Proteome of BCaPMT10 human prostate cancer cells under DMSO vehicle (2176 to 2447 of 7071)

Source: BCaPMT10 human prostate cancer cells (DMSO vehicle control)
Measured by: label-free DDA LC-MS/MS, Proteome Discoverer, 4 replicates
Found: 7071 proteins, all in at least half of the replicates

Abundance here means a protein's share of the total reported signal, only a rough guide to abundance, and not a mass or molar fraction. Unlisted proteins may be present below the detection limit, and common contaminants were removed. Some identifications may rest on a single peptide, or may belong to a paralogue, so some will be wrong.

SUPT5H (Transcription elongation factor SPT5) [O00267] — 41 ppm
ACAT2 (Acetyl-CoA acetyltransferase, cytosolic) [Q9BWD1] — 41 ppm
TSPYL6 (Testis-specific Y-encoded-like protein 6) [Q8N831] — 41 ppm
PLXND1 (Plexin-D1) [Q9Y4D7] — 41 ppm
DSTN (Destrin) [P60981] — 41 ppm
ZNF280D (Zinc finger protein 280D) [Q6N043] — 41 ppm
SIGMAR1 (Sigma non-opioid intracellular receptor 1) [Q99720] — 41 ppm
RPP30 (Ribonuclease P protein subunit p30) [P78346] — 41 ppm
EIF1AX (Eukaryotic translation initiation factor 1A, X-chromosomal) [P47813] — 41 ppm
SCPEP1 (Retinoid-inducible serine carboxypeptidase) [Q9HB40] — 41 ppm
NENF (Neudesin) [Q9UMX5] — 41 ppm
NDUFB5 (NADH dehydrogenase [ubiquinone] 1 beta subcomplex subunit 5, mitochondrial) [O43674] — 41 ppm
AK9 (Adenylate kinase 9) [Q5TCS8] — 41 ppm
NIP7 (60S ribosome subunit biogenesis protein NIP7 homolog) [Q9Y221] — 41 ppm
CCDC86 (Coiled-coil domain-containing protein 86) [Q9H6F5] — 41 ppm
SCAMP1 (Secretory carrier-associated membrane protein 1) [O15126] — 41 ppm
SORD (Sorbitol dehydrogenase) [Q00796] — 40 ppm
TMSB10 (Thymosin beta-10) [P63313] — 40 ppm
DDX52 (Probable ATP-dependent RNA helicase DDX52) [Q9Y2R4] — 40 ppm
TAF7 (Transcription initiation factor TFIID subunit 7) [Q15545] — 40 ppm
ISY1 (Pre-mRNA-splicing factor ISY1 homolog) [Q9ULR0] — 40 ppm
TMIGD2 (Transmembrane and immunoglobulin domain-containing protein 2) [Q96BF3] — 40 ppm
CREB1 (Cyclic AMP-responsive element-binding protein 1) [P16220] — 40 ppm
PPP3CA (Protein phosphatase 3 catalytic subunit alpha) [Q08209] — 40 ppm
GOLT1B (Vesicle transport protein GOT1B) [Q9Y3E0] — 40 ppm
CERS2 (Ceramide synthase 2) [Q96G23] — 40 ppm
SCN7A (Sodium channel protein type 7 subunit alpha) [Q01118] — 40 ppm
PTX3 (Pentraxin-related protein PTX3) [P26022] — 40 ppm
AHCYL2 (Adenosylhomocysteinase 3) [Q96HN2] — 40 ppm
CKAP5 (Cytoskeleton-associated protein 5) [Q14008] — 40 ppm
MBNL1 (Muscleblind-like protein 1) [Q9NR56] — 40 ppm
DYNC1LI2 (Cytoplasmic dynein 1 light intermediate chain 2) [O43237] — 40 ppm
TSG101 (Tumor susceptibility gene 101 protein) [Q99816] — 40 ppm
POLR1G (DNA-directed RNA polymerase I subunit RPA34) [O15446] — 40 ppm
PPP6R3 (Serine/threonine-protein phosphatase 6 regulatory subunit 3) [Q5H9R7] — 39 ppm
CDH3 (Cadherin-3) [P22223] — 39 ppm
USP24 (Ubiquitin carboxyl-terminal hydrolase 24) [Q9UPU5] — 39 ppm
MEAK7 (MTOR-associated protein MEAK7) [Q6P9B6] — 39 ppm
IGSF8 (Immunoglobulin superfamily member 8) [Q969P0] — 39 ppm
TSPAN13 (Tetraspanin-13) [O95857] — 39 ppm
SLC25A23 (Mitochondrial adenyl nucleotide antiporter SLC25A23) [Q9BV35] — 39 ppm
HARS2 (Histidine--tRNA ligase, mitochondrial) [P49590] — 39 ppm
ZNF407 (Zinc finger protein 407) [Q9C0G0] — 39 ppm
PIK3R6 (Phosphoinositide 3-kinase regulatory subunit 6) [Q5UE93] — 39 ppm
COPS4 (COP9 signalosome complex subunit 4) [Q9BT78] — 39 ppm
COX15 (Heme A synthase COX15) [Q7KZN9] — 39 ppm
COA4 (Cytochrome c oxidase assembly factor 4 homolog, mitochondrial) [Q9NYJ1] — 39 ppm
CD46 (Membrane cofactor protein) [P15529] — 39 ppm
DAPL1 (Death-associated protein-like 1) [A0PJW8] — 39 ppm
WTAP (Pre-mRNA-splicing regulator WTAP) [Q15007] — 39 ppm
MT-ATP6 (ATP synthase F(0) complex subunit a) [P00846] — 39 ppm
NGDN (Neuroguidin) [Q8NEJ9] — 39 ppm
ZC3H15 (Zinc finger CCCH domain-containing protein 15) [Q8WU90] — 39 ppm
MRPS30 (Large ribosomal subunit protein mL65) [Q9NP92] — 39 ppm
UBXN4 (UBX domain-containing protein 4) [Q92575] — 39 ppm
SURF1 (Surfeit locus protein 1) [Q15526] — 39 ppm
MRPL23 (Large ribosomal subunit protein uL23m) [Q16540] — 39 ppm
CHMP1B (Charged multivesicular body protein 1b) [Q7LBR1] — 39 ppm
PRPF38A (Pre-mRNA-splicing factor 38A) [Q8NAV1] — 39 ppm
DNAJC7 (DnaJ homolog subfamily C member 7) [Q99615] — 39 ppm
NARS2 (Asparaginyl-tRNA synthetase) [Q96I59] — 38 ppm
RBM22 (Pre-mRNA-splicing factor RBM22) [Q9NW64] — 38 ppm
PUS1 (Pseudouridylate synthase 1 homolog) [Q9Y606] — 38 ppm
KNDC1 (Kinase non-catalytic C-lobe domain-containing protein 1) [Q76NI1] — 38 ppm
CYP8B1 (7-alpha-hydroxycholest-4-en-3-one 12-alpha-hydroxylase) [Q9UNU6] — 38 ppm
SUPT6H (Transcription elongation factor SPT6) [Q7KZ85] — 38 ppm
EXOSC7 (Exosome complex component RRP42) [Q15024] — 38 ppm
IGF2R (Cation-independent mannose-6-phosphate receptor) [P11717] — 38 ppm
UBR5 (E3 ubiquitin-protein ligase UBR5) [O95071] — 38 ppm
MOCS2 (Molybdopterin synthase catalytic subunit) [O96007] — 38 ppm
ADK (Adenosine kinase) [P55263] — 38 ppm
ADSS2 (Adenylosuccinate synthetase isozyme 2) [P30520] — 38 ppm
THOC1 (THO complex subunit 1) [Q96FV9] — 38 ppm
HIBCH (3-hydroxyisobutyryl-CoA hydrolase, mitochondrial) [Q6NVY1] — 38 ppm
SLK (STE20-like serine/threonine-protein kinase) [Q9H2G2] — 38 ppm
IMP3 (U3 small nucleolar ribonucleoprotein protein IMP3) [Q9NV31] — 38 ppm
DHRS4 (Dehydrogenase/reductase SDR family member 4) [Q9BTZ2] — 38 ppm
ZW10 (Centromere/kinetochore protein zw10 homolog) [O43264] — 38 ppm
RAET1L (UL16-binding protein 6) [Q5VY80] — 38 ppm
ZCCHC2 (Zinc finger CCHC domain-containing protein 2) [Q9C0B9] — 38 ppm
MRPL40 (Large ribosomal subunit protein mL40) [Q9NQ50] — 38 ppm
LSS (Lanosterol synthase) [P48449] — 38 ppm
PAM16 (Mitochondrial import inner membrane translocase subunit TIM16) [Q9Y3D7] — 38 ppm
TOMM34 (Mitochondrial import receptor subunit TOM34) [Q15785] — 38 ppm
PDHA2 (Pyruvate dehydrogenase E1 component subunit alpha, testis-specific form, mitochondrial) [P29803] — 38 ppm
CRELD2 (Protein disulfide isomerase CRELD2) [Q6UXH1] — 38 ppm
TBCA (Tubulin-specific chaperone A) [O75347] — 38 ppm
MGME1 (Mitochondrial genome maintenance exonuclease 1) [Q9BQP7] — 38 ppm
ZFPL1 (Zinc finger protein-like 1) [O95159] — 38 ppm
SLC4A7 (Sodium bicarbonate cotransporter 3) [Q9Y6M7] — 38 ppm
PLBD2 (Putative phospholipase B-like 2) [Q8NHP8] — 38 ppm
VMP1 (Vacuole membrane protein 1) [Q96GC9] — 38 ppm
LRRC10B (Leucine-rich repeat-containing protein 10B) [A6NIK2] — 37 ppm
GATAD2A (Transcriptional repressor p66-alpha) [Q86YP4] — 37 ppm
RETSAT (All-trans-retinol 13,14-reductase) [Q6NUM9] — 37 ppm
STAT3 (Signal transducer and activator of transcription 3) [P40763] — 37 ppm
VPS26A (Vacuolar protein sorting-associated protein 26A) [O75436] — 37 ppm
ATP6V1E1 (V-type proton ATPase subunit E 1) [P36543] — 37 ppm
NDUFA2 (NADH dehydrogenase [ubiquinone] 1 alpha subcomplex subunit 2) [O43678] — 37 ppm
UBXN2A (UBX domain-containing protein 2A) [P68543] — 37 ppm
LZTS2 (Leucine zipper putative tumor suppressor 2) [Q9BRK4] — 37 ppm
KATNAL2 (Katanin p60 ATPase-containing subunit A-like 2) [Q8IYT4] — 37 ppm
GTF2F2 (General transcription factor IIF subunit 2) [P13984] — 37 ppm
RBM12B (RNA-binding protein 12B) [Q8IXT5] — 37 ppm
CAST (Calpastatin) [P20810] — 37 ppm
EML4 (Echinoderm microtubule-associated protein-like 4) [Q9HC35] — 37 ppm
PAAF1 (Proteasomal ATPase-associated factor 1) [Q9BRP4] — 37 ppm
SPECC1 (Cytospin-B) [Q5M775] — 37 ppm
HSPA4L (Heat shock 70 kDa protein 4L) [O95757] — 37 ppm
PABPN1L (Embryonic polyadenylate-binding protein 2) [A6NDY0] — 37 ppm
TK1 (Thymidine kinase, cytosolic) [P04183] — 37 ppm
SFXN3 (Sideroflexin-3) [Q9BWM7] — 37 ppm
SUGT1 (Protein SGT1 homolog) [Q9Y2Z0] — 37 ppm
MT-CO1 (Cytochrome c oxidase subunit 1) [P00395] — 37 ppm
ACOT2 (Acyl-coenzyme A thioesterase 2, mitochondrial) [P49753] — 37 ppm
EMC10 (ER membrane protein complex subunit 10) [Q5UCC4] — 37 ppm
TSN (Translin) [Q15631] — 37 ppm
PPP4R3A (Serine/threonine-protein phosphatase 4 regulatory subunit 3A) [Q6IN85] — 37 ppm
TRMT6 (tRNA (adenine(58)-N(1))-methyltransferase non-catalytic subunit TRM6) [Q9UJA5] — 37 ppm
VBP1 (Prefoldin subunit 3) [P61758] — 37 ppm
PDE8A (High affinity cAMP-specific and IBMX-insensitive 3',5'-cyclic phosphodiesterase 8A) [O60658] — 37 ppm
ELAVL4 (ELAV-like protein 4) [P26378] — 37 ppm
NDUFC2-KCTD14 (NADH dehydrogenase [ubiquinone] 1 subunit C2, isoform 2) [E9PQ53] — 37 ppm
MTCH1 (Mitochondrial carrier homolog 1) [Q9NZJ7] — 37 ppm
HAT1 (Histone acetyltransferase type B catalytic subunit) [O14929] — 36 ppm
OTUB1 (Ubiquitin thioesterase OTUB1) [Q96FW1] — 36 ppm
RPL7L1 (Ribosomal protein uL30-like) [Q6DKI1] — 36 ppm
COX6A1 (Cytochrome c oxidase subunit 6A1, mitochondrial) [P12074] — 36 ppm
MRPL55 (Large ribosomal subunit protein mL55) [Q7Z7F7] — 36 ppm
MRM1 (rRNA methyltransferase 1, mitochondrial) [Q6IN84] — 36 ppm
NECTIN2 (Nectin-2) [Q92692] — 36 ppm
ATP2C1 (Calcium-transporting ATPase type 2C member 1) [P98194] — 36 ppm
ANP32CP (Putative uncharacterized protein ANP32CP) [O43423] — 36 ppm
DRG1 (Developmentally-regulated GTP-binding protein 1) [Q9Y295] — 36 ppm
NELFB (Negative elongation factor B) [Q8WX92] — 36 ppm
PAM (Peptidyl-glycine alpha-amidating monooxygenase) [P19021] — 36 ppm
KIAA1217 (Sickle tail protein homolog) [Q5T5P2] — 36 ppm
SZRD1 (SUZ RNA-binding domain-containing) [Q7Z422] — 36 ppm
CHCHD2 (Coiled-coil-helix-coiled-coil-helix domain-containing protein 2) [Q9Y6H1] — 36 ppm
SH3BGRL3 (SH3 domain-binding glutamic acid-rich-like protein 3) [Q9H299] — 36 ppm
RAB4A (Ras-related protein Rab-4A) [P20338] — 36 ppm
COPS2 (COP9 signalosome complex subunit 2) [P61201] — 36 ppm
POLDIP3 (Polymerase delta-interacting protein 3) [Q9BY77] — 36 ppm
RIF1 (Telomere-associated protein RIF1) [Q5UIP0] — 36 ppm
SNX1 (Sorting nexin-1) [Q13596] — 36 ppm
IPO9 (Importin-9) [Q96P70] — 36 ppm
BUD31 (Protein BUD31 homolog) [P41223] — 36 ppm
RFC1 (Replication factor C subunit 1) [P35251] — 36 ppm
TAP1 (Antigen peptide transporter 1) [Q03518] — 36 ppm
CARMIL1 (F-actin-uncapping protein LRRC16A) [Q5VZK9] — 36 ppm
ACOT1 (Acyl-coenzyme A thioesterase 1) [Q86TX2] — 36 ppm
MARCKSL1 (MARCKS-related protein) [P49006] — 36 ppm
ERAP2 (Endoplasmic reticulum aminopeptidase 2) [Q6P179] — 36 ppm
MAOB (Amine oxidase [flavin-containing] B) [P27338] — 35 ppm
USP9X (Ubiquitin carboxyl-terminal hydrolase 9X) [Q93008] — 35 ppm
KRR1 (KRR1 small subunit processome component homolog) [Q13601] — 35 ppm
GOLIM4 (Golgi integral membrane protein 4) [O00461] — 35 ppm
LRRC47 (Leucine-rich repeat-containing protein 47) [Q8N1G4] — 35 ppm
MRPS21 (Small ribosomal subunit protein bS21m) [P82921] — 35 ppm
RAB13 (Ras-related protein Rab-13) [P51153] — 35 ppm
SLC38A2 (Sodium-coupled neutral amino acid symporter 2) [Q96QD8] — 35 ppm
ALG13 (UDP-N-acetylglucosamine transferase subunit ALG13) [Q9NP73] — 35 ppm
ECHDC1 (Ethylmalonyl-CoA decarboxylase) [Q9NTX5] — 35 ppm
TAS1R1 (Taste receptor type 1 member 1) [Q7RTX1] — 35 ppm
PPP1R13L (RelA-associated inhibitor) [Q8WUF5] — 35 ppm
PRORP (Mitochondrial ribonuclease P catalytic subunit) [O15091] — 35 ppm
SYNPO (Synaptopodin) [Q8N3V7] — 35 ppm
GLYR1 (Cytokine-like nuclear factor N-PAC) [Q49A26] — 35 ppm
GTF3C1 (General transcription factor 3C polypeptide 1) [Q12789] — 35 ppm
UBE2K (Ubiquitin-conjugating enzyme E2 K) [P61086] — 35 ppm
TFB2M (Dimethyladenosine transferase 2, mitochondrial) [Q9H5Q4] — 35 ppm
CELSR3 (Cadherin EGF LAG seven-pass G-type receptor 3) [Q9NYQ7] — 35 ppm
NRDC (Nardilysin) [O43847] — 35 ppm
GNPNAT1 (Glucosamine 6-phosphate N-acetyltransferase) [Q96EK6] — 35 ppm
DTL (Denticleless protein homolog) [Q9NZJ0] — 35 ppm
ALG5 (Dolichyl-phosphate beta-glucosyltransferase) [Q9Y673] — 35 ppm
NUP43 (Nucleoporin Nup43) [Q8NFH3] — 35 ppm
FASTKD2 (FAST kinase domain-containing protein 2, mitochondrial) [Q9NYY8] — 35 ppm
ERLEC1 (Endoplasmic reticulum lectin 1) [Q96DZ1] — 35 ppm
GTPBP10 (GTP-binding protein 10) [A4D1E9] — 35 ppm
VAMP7 (Vesicle-associated membrane protein 7) [P51809] — 35 ppm
COG1 (Conserved oligomeric Golgi complex subunit 1) [Q8WTW3] — 34 ppm
NCAPD3 (Condensin-2 complex subunit D3) [P42695] — 34 ppm
B4GALT1 (Beta-1,4-galactosyltransferase 1) [P15291] — 34 ppm
AP1M2 (AP-1 complex subunit mu-2) [Q9Y6Q5] — 34 ppm
BCKDK (Branched-chain alpha-ketoacid dehydrogenase kinase) [O14874] — 34 ppm
MTX1 (Metaxin-1) [Q13505] — 34 ppm
CASC2 (Protein CASC2, isoform 3) [Q6XLA1] — 34 ppm
PIGK (GPI-anchor transamidase) [Q92643] — 34 ppm
HSP90AB4P (Putative heat shock protein HSP 90-beta 4) [Q58FF6] — 34 ppm
ZC3HAV1 (Zinc finger CCCH-type antiviral protein 1) [Q7Z2W4] — 34 ppm
EIF4E (Eukaryotic translation initiation factor 4E) [P06730] — 34 ppm
LSM3 (U6 snRNA-associated Sm-like protein LSm3) [P62310] — 34 ppm
MBNL2 (Muscleblind-like protein 2) [Q5VZF2] — 34 ppm
SYPL1 (Synaptophysin-like protein 1) [Q16563] — 34 ppm
KIF2A (Kinesin-like protein KIF2A) [O00139] — 34 ppm
NDUFB6 (NADH dehydrogenase [ubiquinone] 1 beta subcomplex subunit 6) [O95139] — 34 ppm
ANKS1B (Ankyrin repeat and sterile alpha motif domain-containing protein 1B) [Q7Z6G8] — 34 ppm
FTH1 (Ferritin heavy chain) [P02794] — 34 ppm
IMP4 (U3 small nucleolar ribonucleoprotein protein IMP4) [Q96G21] — 34 ppm
AKAP8L (A-kinase anchor protein 8-like) [Q9ULX6] — 34 ppm
ATP6V0A1 (V-type proton ATPase 116 kDa subunit a 1) [Q93050] — 34 ppm
FAM90A2P (Putative protein FAM90A2P) [Q658T7] — 34 ppm
PTPRK (Receptor-type tyrosine-protein phosphatase kappa) [Q15262] — 34 ppm
CTSA (Lysosomal protective protein) [P10619] — 34 ppm
EIF5B (Eukaryotic translation initiation factor 5B) [O60841] — 34 ppm
SUMO4 (Small ubiquitin-related modifier 4) [Q6EEV6] — 34 ppm
IDE (Insulin-degrading enzyme) [P14735] — 34 ppm
EXOSC3 (Exosome complex component RRP40) [Q9NQT5] — 34 ppm
TPP2 (Tripeptidyl-peptidase 2) [P29144] — 34 ppm
AFG1L (AFG1-like ATPase) [Q8WV93] — 34 ppm
NDUFS5 (NADH dehydrogenase [ubiquinone] iron-sulfur protein 5) [O43920] — 34 ppm
CHEK1 (Serine/threonine-protein kinase Chk1) [O14757] — 34 ppm
CDK9 (Cyclin-dependent kinase 9) [P50750] — 33 ppm
TMEM131 (Transmembrane protein 131) [Q92545] — 33 ppm
EIF4H (Eukaryotic translation initiation factor 4H) [Q15056] — 33 ppm
AADAT (Kynurenine/alpha-aminoadipate aminotransferase, mitochondrial) [Q8N5Z0] — 33 ppm
CTNNA2 (Catenin alpha-2) [P26232] — 33 ppm
CYB5R1 (NADH-cytochrome b5 reductase 1) [Q9UHQ9] — 33 ppm
CAMK2G (Calcium/calmodulin-dependent protein kinase type II subunit gamma) [Q13555] — 33 ppm
LIMD2 (LIM domain-containing protein 2) [Q9BT23] — 33 ppm
KNTC1 (Kinetochore-associated protein 1) [P50748] — 33 ppm
GALNT6 (Polypeptide N-acetylgalactosaminyltransferase 6) [Q8NCL4] — 33 ppm
LDLR (Low-density lipoprotein receptor) [P01130] — 33 ppm
PTK7 (Inactive tyrosine-protein kinase 7) [Q13308] — 33 ppm
RER1 (Protein RER1) [O15258] — 33 ppm
CD58 (Lymphocyte function-associated antigen 3) [P19256] — 33 ppm
CDH13 (Cadherin-13) [P55290] — 33 ppm
FKBP9 (Peptidyl-prolyl cis-trans isomerase FKBP9) [O95302] — 33 ppm
ZFP42 (Zinc finger protein 42 homolog) [Q96MM3] — 33 ppm
ANP32D (Acidic leucine-rich nuclear phosphoprotein 32 family member D) [O95626] — 33 ppm
TXNL1 (Thioredoxin-like protein 1) [O43396] — 33 ppm
MICOS10 (MICOS complex subunit MIC10) [Q5TGZ0] — 33 ppm
TARS2 (Threonine--tRNA ligase, mitochondrial) [Q9BW92] — 33 ppm
PML (Protein PML) [P29590] — 33 ppm
PCK1 (Phosphoenolpyruvate carboxykinase, cytosolic [GTP]) [P35558] — 33 ppm
CTR9 (RNA polymerase-associated protein CTR9 homolog) [Q6PD62] — 33 ppm
DHRS7B (Dehydrogenase/reductase SDR family member 7B) [Q6IAN0] — 33 ppm
RTL6 (Retrotransposon Gag-like protein 6) [Q6ICC9] — 33 ppm
RAB38 (Ras-related protein Rab-38) [P57729] — 33 ppm
CEP290 (Centrosomal protein of 290 kDa) [O15078] — 33 ppm
SLC37A4 (Glucose-6-phosphate exchanger SLC37A4) [O43826] — 33 ppm
PURB (Transcriptional regulator protein Pur-beta) [Q96QR8] — 33 ppm
TNFRSF21 (Tumor necrosis factor receptor superfamily member 21) [O75509] — 33 ppm
SPOUT1 (28S rRNA (uridine-N(3))-methyltransferase) [Q5T280] — 32 ppm
LAMA1 (Laminin subunit alpha-1) [P25391] — 32 ppm
MRPL14 (Large ribosomal subunit protein uL14m) [Q6P1L8] — 32 ppm
ACOT13 (Acyl-coenzyme A thioesterase 13) [Q9NPJ3] — 32 ppm
DNAH9 (Dynein axonemal heavy chain 9) [Q9NYC9] — 32 ppm
DNM1L (Dynamin-1-like protein) [O00429] — 32 ppm
MICOS13 (MICOS complex subunit MIC13) [Q5XKP0] — 32 ppm
PQBP1 (Polyglutamine-binding protein 1) [O60828] — 32 ppm
PROCR (Endothelial protein C receptor) [Q9UNN8] — 32 ppm
ILKAP (Integrin-linked kinase-associated serine/threonine phosphatase 2C) [Q9H0C8] — 32 ppm
ERGIC1 (Endoplasmic reticulum-Golgi intermediate compartment protein 1) [Q969X5] — 32 ppm
PSPH (Phosphoserine phosphatase) [P78330] — 32 ppm
KIAA1755 (Uncharacterized protein KIAA1755) [Q5JYT7] — 32 ppm
CBR1 (Carbonyl reductase [NADPH] 1) [P16152] — 32 ppm
RO60 (RNA-binding protein RO60) [P10155] — 32 ppm
RALA (Ras-related protein Ral-A) [P11233] — 32 ppm
NELFCD (Negative elongation factor C/D) [Q8IXH7] — 32 ppm
SLC39A14 (Metal cation symporter ZIP14) [Q15043] — 32 ppm
GRWD1 (Glutamate-rich WD repeat-containing protein 1) [Q9BQ67] — 32 ppm
ELOVL5 (Very long chain fatty acid elongase 5) [Q9NYP7] — 32 ppm
AP3M2 (AP-3 complex subunit mu-2) [P53677] — 32 ppm
CSTB (Cystatin-B) [P04080] — 32 ppm
XPOT (Exportin-T) [O43592] — 32 ppm
RCOR1 (REST corepressor 1) [Q9UKL0] — 32 ppm
PDF (Peptide deformylase, mitochondrial) [Q9HBH1] — 32 ppm
APRT (Adenine phosphoribosyltransferase) [P07741] — 32 ppm
VPS11 (Vacuolar protein sorting-associated protein 11 homolog) [Q9H270] — 32 ppm
TUBB4A (Tubulin beta-4A chain) [P04350] — 32 ppm